Caspase-6 (CASP6) in Homo sapiens (entries 1 to 270 of 541)

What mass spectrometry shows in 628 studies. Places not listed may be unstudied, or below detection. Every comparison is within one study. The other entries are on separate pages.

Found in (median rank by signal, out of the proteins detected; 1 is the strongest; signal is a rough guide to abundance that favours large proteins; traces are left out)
- skin-derived mast cells [#76 of 4100 (1 study)]
- OPM-2 cells [#860 of 8100 (1 study)]
- MUTZ-3 cells [#640 of 4200 (1 study)]
- choroid plexus organoids [#900 of 6300 (1 study)]
- LS180 cells [#1200 of 11000 (1 study)]
- luminal progenitor cells [#970 of 5800 (1 study)]
- H460 cells [#1000 of 6500 (1 study)]
- renal proximal tubular epithelial cells (Homo sapiens with BK polyomavirus) [#1100 of 7500 (1 study)]
- coronary artery endothelial cells [#930 of 4800 (2 studies, 610 to 1300)]
- jejunal enterocytes [#1100 of 6200 (1 study)]
- renal proximal tubular epithelial cells [#1200 of 7500 (1 study)]
- CaOV3 cells [#1000 of 5000 (1 study)]
- urothelial cells (Homo sapiens with BK polyomavirus) [#1300 of 7500 (1 study)]
- colorectal cancer organoids [#1200 of 6200 (3 studies, 600 to 1300)]
- urothelial cells [#1300 of 7500 (1 study)]
- T-ALL cells [#1300 of 7500 (1 study)]
- CD8+ CAR-T cells [#1300 of 6400 (1 study)]
- jejunal mucosa [#1300 of 6400 (1 study)]
- vertebra bone marrow [#1200 of 5400 (1 study)]
- QBI-293 cells [#1400 of 7000 (1 study)]
- MOLT-4 cells [#1300 of 5600 (2 studies)]
- BT-474 cells [#1300 of 5800 (4 studies, 550 to 1600)]
- blood platelets [#1000 of 3200 (3 studies, 850 to 1100)]
- LP-1 cells [#1600 of 8100 (1 study)]
- peripheral blood leukocytes [#1200 of 4100 (1 study)]
- NIH:OVCAR-3 cells [#1300 of 4900 (1 study)]
- IGROV1 cells [#1400 of 5200 (1 study)]
- mobilized peripheral blood CD34+ cells [#1800 of 8300 (1 study)]
- pancreatic duct-like organoids [#1400 of 5200 (2 studies, 1300 to 1500)]
- LS1034 cells [#1700 of 7900 (1 study)]
- colon goblet cells [#1600 of 6800 (1 study)]
- LS174T cells [#1400 of 4700 (2 studies, 750 to 2000)]
- mammary epithelial and breast cancer cell lines [#1300 of 4300 (1 study)]
- intestinal organoid monolayers (Homo sapiens with microbial community) [#1600 of 6300 (1 study)]
- GP2d cells [#1600 of 6200 (1 study)]
- liver metastasis [#1700 of 7000 (1 study)]
- cultured adipocytes [#1600 of 6000 (1 study)]
- NCI-H660 cells [#2000 of 9500 (1 study)]
- AML cells [#1600 of 6000 (3 studies, 810 to 4000)]
- RC-K8 cells [#1900 of 7800 (1 study)]
- pelvis bone marrow [#1600 of 5500 (1 study)]
- leukemic stem/progenitor cells [#1900 of 7800 (1 study)]
- jejunal enteroids [#1700 of 6700 (1 study)]
- lung endothelial cells [#2000 of 8500 (1 study)]
- platelets [#1300 of 3500 (5 studies, 850 to 1700)]
- BE(2)-C cells [#1900 of 7400 (1 study)]
- HEL cells [#1600 of 5500 (1 study)]
- CD34+ hematopoietic stem/progenitor cells [#1800 of 7000 (1 study)]
- mammary xenograft tumor (Homo sapiens with Mus musculus) [#2000 of 8100 (1 study)]
- germinal vesicle oocytes [#1700 of 6000 (1 study)]
- blood outgrowth endothelial cells [#2000 of 8300 (1 study)]
- KM12SM cells [#1800 of 6700 (1 study)]
- iPSC-derived midbrain progenitor cells [#1800 of 6700 (1 study)]
- intestinal epithelial cell monolayers [#1700 of 5500 (1 study)]
- astrocytes [#1300 of 3200 (2 studies)]
- telencephalic organoids [#1700 of 5900 (1 study)]
- iPSC-derived neurons [#2100 of 8200 (2 studies, 950 to 3200)]
- brain endothelial cells [#2200 of 8500 (1 study)]
- intestine [#1200 of 2600 (1 study)]
- colon [#1600 of 4400 (5 studies, 1400 to 2700)]
- kidney endothelial cells [#2200 of 8500 (1 study)]
- endothelial colony forming cells [#2200 of 8300 (1 study)]
- MDA-MB-415 cells [#1500 of 4000 (1 study)]
- T cells [#1400 of 3600 (2 studies, 1100 to 1700)]
- colon mucosa [#1500 of 3700 (4 studies, 1400 to 1800)]
- SW1463 cells [#2200 of 8600 (1 study)]
- ReN-derived astrocytes [#1200 of 2300 (1 study)]
- KM12C cells [#2000 of 6800 (1 study)]
- Jurkat cells [#2000 of 6500 (15 studies, middle half 1800 to 2500)]
- 2-cell embryo [#1900 of 6100 (1 study)]
- H441 cells [#2200 of 7700 (2 studies, 2000 to 2300)]
- enteroids [#2000 of 6300 (1 study)]
- iPS cells [#2000 of 6700 (2 studies, 2000 to 2100)]
- A549 cells (Homo sapiens with Simian adenovirus Y25 with Severe acute respiratory syndrome coronavirus 2) [#2000 of 6400 (1 study)]
- cardiac endothelial cells [#2300 of 8400 (1 study)]
- blastocyst [#1900 of 5800 (1 study)]
- pancreatic β-like cell spheroids [#1200 of 2400 (1 study)]
- lentoid bodies [#2300 of 8700 (1 study)]
- liver endothelial cells [#2300 of 8400 (1 study)]
- appendix [#1100 of 2000 (1 study)]
- colorectal tumor [#1800 of 5100 (4 studies, 1500 to 2500)]
- patient-derived tumoroids [#2100 of 6600 (1 study)]
- NCI-H292 cells [#2000 of 6000 (1 study)]
- colon organoids [#1500 of 3300 (3 studies, 660 to 2000)]
- ovarian clear cell carcinoma cells [#2000 of 6100 (1 study)]
- skull bone marrow [#1700 of 4300 (1 study)]
- neuroepithelial stem cells [#1500 of 3200 (1 study)]
- HLE-B3 cells [#1800 of 4600 (1 study)]
- lymphoma cell lines [#2500 of 9100 (1 study)]
- MOLM-13 cells [#2200 of 6600 (2 studies, 2100 to 2200)]
- induced hepatocytes [#2000 of 5900 (1 study)]
- low-grade serous ovarian carcinoma cell lines [#2000 of 5500 (1 study)]
- pelvis [#2000 of 5400 (1 study)]
- breast tumor [#2000 of 5700 (2 studies, 1600 to 2500)]
- KMS-34 cells [#1900 of 4700 (1 study)]
- kidney tubular epithelial cells [#2600 of 9200 (1 study)]
- neural stem cells [#2500 of 8400 (2 studies, 780 to 4200)]
- HCCLM3 cells [#2100 of 5800 (1 study)]
- bone marrow reticulocytes [#1100 of 1700 (1 study)]
- KURAMOCHI cells [#2000 of 5100 (1 study)]
- skin organoid epidermis [#2300 of 7100 (1 study)]
- kidney organoids [#1700 of 3800 (2 studies, 1600 to 1800)]
- iPSC-derived podocytes [#1600 of 3400 (1 study)]
- blood neutrophils [#1800 of 4000 (4 studies, 1200 to 3000)]
- MM.1S cells [#2300 of 6800 (5 studies, 580 to 3200)]
- endothelial cells [#1800 of 4300 (1 study)]
- iPSC-derived cardiomyocyte differentiation culture [#1900 of 4400 (1 study)]
- HMy2.C1R cells [#2500 of 7700 (1 study)]
- SaOS-2 cells [#2400 of 7000 (1 study)]
- rectal cancer [#1800 of 4000 (1 study)]
- HUVEC [#2300 of 6500 (5 studies, 1900 to 2700)]
- A673 cells [#2300 of 6300 (1 study)]
- NALM-6 cells [#2600 of 8100 (1 study)]
- EBC-1 cells [#2400 of 7100 (1 study)]
- RKO cells [#2300 of 6500 (6 studies, 2100 to 3300)]
- naive T cells [#2100 of 5400 (1 study)]
- CD4+CCR6+ T cells [#2000 of 5000 (1 study)]
- aortic endothelial cells [#2300 of 6100 (2 studies)]
- teratoma [#1700 of 3400 (1 study)]
- OV81.2 cells [#2500 of 7200 (1 study)]
- iPSC-derived astrocytes [#2400 of 6900 (3 studies, 2100 to 2900)]
- iPSC-derived astrocytes (Homo sapiens with JC polyomavirus) [#2600 of 7600 (1 study)]
- trophoblast stem cells [#2100 of 5200 (2 studies, 1700 to 2500)]
- ileum [#1800 of 3500 (1 study)]
- MFM223 and MDA-MB-231 cells [#2500 of 6900 (1 study)]
- lung microvascular endothelial cells [#2000 of 4600 (1 study)]
- dermal fibroblasts [#2300 of 5800 (4 studies, 790 to 3300)]
- bone marrow plasma cells [#2300 of 5900 (1 study)]
- OVSAHO cells [#2100 of 5000 (1 study)]
- K562 cells [#2300 of 6200 (20 studies, middle half 2000 to 2900)]
- sperm [#2100 of 5000 (3 studies, 1200 to 2800)]
- liver spheroids [#2300 of 5900 (1 study)]
- OCI cells [#1600 of 2900 (1 study)]
- THP-1 cells [#2400 of 6200 (4 studies, 1700 to 3800)]
- DLD-1 cells [#2500 of 6600 (5 studies, 2000 to 3100)]
- LNCaP AI cells [#2500 of 6700 (1 study)]
- microglia [#2600 of 7200 (1 study)]
- Burkitt lymphoma tumor [#2100 of 4900 (1 study)]
- cerebral organoids [#2600 of 7200 (4 studies, 860 to 4800)]
- colon cancer cells [#2400 of 6100 (1 study)]
- hESC-derived organoids [#2600 of 7200 (1 study)]
- Ishikawa cells [#2200 of 5400 (2 studies, 1800 to 2700)]
- SK-OV-3 cells [#2200 of 4900 (2 studies, 1700 to 2600)]
- prostate cancer organoids [#2600 of 7100 (1 study)]
- Ewing sarcoma xenograft tumors (Homo sapiens with Mus musculus) [#2300 of 5600 (1 study)]
- placenta barrier model [#2600 of 7000 (1 study)]
- cardiac organoids [#2500 of 6600 (1 study)]
- glioblastoma stem cells [#1800 of 3400 (1 study)]
- hepatic progenitor cells [#1800 of 3400 (1 study)]
- tumor interstitial fluid [#1500 of 2200 (1 study)]
- memory T cells [#2400 of 5500 (1 study)]
- hematopoietic stem cells [#1900 of 3500 (1 study)]
- transplanted colon organoids [#2200 of 4700 (1 study)]
- HAP1 cells [#2700 of 7100 (9 studies, middle half 1400 to 3300)]
- A-498 cells [#2800 of 7400 (1 study)]
- MRC-5 cells [#2200 of 4700 (2 studies, 2000 to 2400)]
- MRC-5 cells (Homo sapiens with Simian adenovirus Y25 with Severe acute respiratory syndrome coronavirus 2) [#2500 of 5900 (1 study)]
- Caco-2 cells [#2200 of 4900 (6 studies, 1400 to 3500)]
- endometrium [#2000 of 4000 (1 study)]
- vertebra [#2400 of 5700 (1 study)]
- MCF-7 cells [#2600 of 6400 (21 studies, middle half 1800 to 3300)]
- mesangial cells [#2700 of 6800 (1 study)]
- iPSC-derived endothelial cells [#2700 of 6700 (1 study)]
- prostate cancer cells [#3200 of 9600 (1 study)]
- SW480 cells [#2900 of 8200 (4 studies, 2700 to 3100)]
- AML blasts [#2500 of 5800 (2 studies, 2100 to 2900)]
- SH-SY5Y cells [#2800 of 7500 (8 studies, middle half 2400 to 3500)]
- LM2 cells [#2800 of 7400 (1 study)]
- CHLA-266 cells [#1700 of 2700 (1 study)]
- Capan-2 cells [#2300 of 4900 (1 study)]
- BT-20 cells [#2600 of 6000 (2 studies, 1800 to 3400)]
- LNCaP cells [#2700 of 6500 (4 studies, 1600 to 4400)]
- HT-29 cells [#3100 of 8300 (4 studies, 1600 to 4500)]
- HPAC cells [#2200 of 4300 (2 studies, 1600 to 2800)]
- brain microvascular endothelial cells [#2400 of 5100 (4 studies, 1600 to 3700)]
- T24 cells [#3000 of 7700 (2 studies, 2500 to 3400)]
- bronchial epithelial cells [#2500 of 5500 (1 study)]
- organotypic epidermis [#2800 of 6700 (1 study)]
- hepatocyte-like cells [#1900 of 3300 (1 study)]
- iPSC-derived cardiac cells [#2800 of 6800 (1 study)]
- Huh7 cells (Homo sapiens with SARS coronavirus) [#2700 of 6500 (1 study)]
- HEK293A cells [#2200 of 4400 (1 study)]
- CD8+ T cell clones [#1800 of 2800 (1 study)]
- bronchial epithelial cells (Homo sapiens with Severe acute respiratory syndrome-related coronavirus) [#2500 of 5400 (1 study)]
- lung tumor [#2800 of 6600 (3 studies, 2100 to 3300)]
- Calu-3 cells (Homo sapiens with Severe acute respiratory syndrome coronavirus 2) [#2900 of 7400 (4 studies, 2200 to 4200)]
- induced pluripotent stem cells [#3000 of 7800 (12 studies, middle half 2500 to 3700)]
- keratinocytes [#2200 of 4000 (2 studies, 2100 to 2200)]
- cancer-associated fibroblasts [#2800 of 6700 (2 studies, 1900 to 3700)]
- sputum [#1800 of 2600 (1 study)]
- Caco-2 cells (Homo sapiens with Severe acute respiratory syndrome coronavirus 2) [#2500 of 5100 (4 studies, 2100 to 3600)]
- K029A cells [#2800 of 6300 (1 study)]
- AMO-1 cells [#2500 of 5300 (1 study)]
- limbal epithelial stem cells [#2300 of 4100 (1 study)]
- interventricular septum [#2600 of 5400 (1 study)]
- EGI-1 cells [#2700 of 5800 (1 study)]
- U1 cells (Homo sapiens with Human immunodeficiency virus 1) [#2800 of 6400 (1 study)]
- colorectal adenoma [#2600 of 5200 (2 studies, 2200 to 2900)]
- ovarian tumor [#3000 of 7300 (3 studies, 2700 to 3100)]
- breast [#2900 of 6600 (2 studies)]
- bronchial epithelial cells (Homo sapiens with Severe acute respiratory syndrome coronavirus 2) [#2600 of 5400 (1 study)]
- pancreatic ductal adenocarcinoma xenograft (Homo sapiens with Mus musculus) [#1900 of 2800 (1 study)]
- double-positive cells [#2700 of 5800 (1 study)]
- cultured breast cell line [#3000 of 6900 (1 study)]
- exocrine pancreas parenchyma [#2800 of 5900 (1 study)]
- SUM159PT cells [#2700 of 5600 (3 studies, 1200 to 3400)]
- foreskin fibroblasts [#3100 of 7200 (1 study)]
- T47D cells [#2600 of 5200 (4 studies, 2300 to 3400)]
- glioma stem cells [#3300 of 8500 (2 studies, 2500 to 4200)]
- SNU-C5 cells (Homo sapiens with Escherichia coli) [#3500 of 9100 (1 study)]
- iPSC-derived myoblasts [#2700 of 5700 (1 study)]
- AGS cells [#2600 of 5300 (3 studies, 1800 to 2700)]
- Ewing sarcoma cells [#3100 of 7300 (1 study)]
- tear fluid [#2100 of 3100 (3 studies, 770 to 2100)]
- Huh7 cells [#3200 of 7600 (7 studies, 1100 to 4600)]
- pancreas [#2900 of 6300 (2 studies, 2800 to 3100)]
- AsPC-1 cells [#2700 of 5300 (2 studies, 2600 to 2800)]
- A549 cells [#3100 of 7200 (17 studies, middle half 2700 to 3700)]
- Huh7 cells (Homo sapiens with MERS coronavirus) [#3100 of 6900 (1 study)]
- hTERT RPE-1 cells [#3300 of 7800 (2 studies, 2900 to 3700)]
- melanoma [#3200 of 7400 (2 studies, 1700 to 4700)]
- neural progenitor cells [#3200 of 7300 (3 studies, 1800 to 4200)]
- iPSC-derived microglia [#3100 of 6700 (2 studies, 2400 to 3800)]
- CD4+ CAR-T cells [#2700 of 5100 (1 study)]
- KGN cells [#2400 of 4100 (3 studies, 2400 to 3100)]
- SW48 cells [#2200 of 3400 (1 study)]
- liver [#2600 of 4900 (12 studies, middle half 2500 to 3000)]
- OE33 cells [#2800 of 5500 (1 study)]
- SNU-C5 cells [#3300 of 8000 (1 study)]
- stem cell-derived cerebral organoids [#2800 of 5600 (1 study)]
- lung [#3200 of 7300 (4 studies, 2100 to 3900)]
- MDA-MB-231 cells [#3000 of 6200 (15 studies, middle half 2400 to 3500)]
- BeWo b30 cells [#2400 of 4000 (1 study)]
- LGG275 astrocytoma cells [#2800 of 5300 (1 study)]
- KM12L4a cells [#2800 of 5600 (1 study)]
- meninges [#2100 of 3100 (1 study)]
- stem cell-derived islets [#2600 of 4700 (1 study)]
- A431 cells [#3400 of 7900 (1 study)]
- HMC3 cells [#3400 of 8100 (2 studies)]
- hepatocyte spheroids [#2200 of 3400 (2 studies, 1900 to 2500)]
- MCF7 and T47D cells [#3300 of 7400 (1 study)]
- JeKo-1 cells [#2800 of 5500 (1 study)]
- trophectoderm-like cells [#3500 of 8600 (1 study)]
- SK-MEL-147 cells [#3400 of 8000 (1 study)]
- giant cell tumor of bone cells [#3200 of 7000 (1 study)]
- MDA-MB-468 cells [#3100 of 6700 (3 studies, 2900 to 3400)]
- skull [#2500 of 4200 (2 studies, 2000 to 2900)]
- diffuse intrinsic pontine glioma cells [#2400 of 4100 (1 study)]
- ARPE-19 cells [#3100 of 6600 (2 studies, 2200 to 4000)]
- TEX cells [#3200 of 6800 (1 study)]
- skin fibroblasts [#3300 of 7300 (2 studies, 3300 to 3400)]
- PEER cells [#2300 of 3400 (1 study)]
- HCC1937 cells [#2500 of 4100 (1 study)]
- peripheral blood mononuclear cells [#3100 of 6300 (3 studies, 2200 to 3600)]
- dermal lymphatic endothelial cells [#2700 of 4600 (1 study)]
- kidney cortex [#3100 of 6200 (1 study)]
- OVCAR-3 cells [#3700 of 8700 (2 studies, 2400 to 4900)]
- JHOC-5 cells [#3300 of 6900 (2 studies, 2400 to 4200)]
- RPE1 cells [#2800 of 5100 (2 studies, 2600 to 3100)]
- MV4-11 cells [#3600 of 8400 (2 studies, 2900 to 4300)]
- hepatocytes [#2500 of 4100 (3 studies, 2300 to 2600)]
- esophagus [#3000 of 5900 (2 studies, 2900 to 3200)]
- kidney tubulointerstitium [#3300 of 6800 (1 study)]
- MDA-MB-231-LM2 cells [#3000 of 5600 (1 study)]
- 1321N1 cells [#4100 of 11000 (1 study)]
- RCC4 cells [#3200 of 6300 (1 study)]
- metastatic pancreatic ductal adenocarcinoma tumor [#3300 of 7000 (1 study)]
- HEK293T cells [#3400 of 7300 (16 studies, middle half 2700 to 3800)]
- HaCaT cells [#3800 of 9000 (2 studies, 2900 to 4700)]
- U-87 MG cells [#3600 of 7900 (2 studies, 3400 to 3700)]